## Arabidopsis thaliana CKA3, Casein kinase II subunit alpha-3 [O64817]

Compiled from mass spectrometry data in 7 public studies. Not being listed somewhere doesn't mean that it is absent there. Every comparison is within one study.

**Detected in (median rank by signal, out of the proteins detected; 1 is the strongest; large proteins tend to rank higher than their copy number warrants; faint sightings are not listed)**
  shoot	rank 2400 of 5300 (2 studies, 860 to 4000)
  root	rank 3200 of 7600 (3 studies, 3100 to 5000)
  seedling	rank 3400 of 5300 (2 studies, 3200 to 3600)

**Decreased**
  Arabidopsis thaliana plants | nitrogen starvation vs control with nitrogen, in atg7 knockout | 3.3× (n=4)
  Arabidopsis thaliana plants | nitrogen starvation vs control with nitrogen, in atg8 nine-gene mutant | 2.5× (n=4)